moeA (Molybdopterin molybdenumtransferase), Helicobacter pylori

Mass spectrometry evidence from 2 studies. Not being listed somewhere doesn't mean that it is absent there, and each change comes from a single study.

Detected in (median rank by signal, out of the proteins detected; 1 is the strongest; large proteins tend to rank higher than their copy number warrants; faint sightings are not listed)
cultured cells	no. 760 of 1900 (2 studies, 700 to 840)

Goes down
trypsin shaving vs no trypsin, 10 min, unfixed cells — shaving supernatant of live Helicobacter pylori strain J99 cells — 2.1x (n=4)
trypsin shaving vs no trypsin, 20 min, unfixed cells — shaving supernatant of live Helicobacter pylori strain J99 cells — 2.6x (n=4)
trypsin shaving vs no trypsin, 30 min, unfixed cells — shaving supernatant of live Helicobacter pylori strain J99 cells — 2.1x (n=4)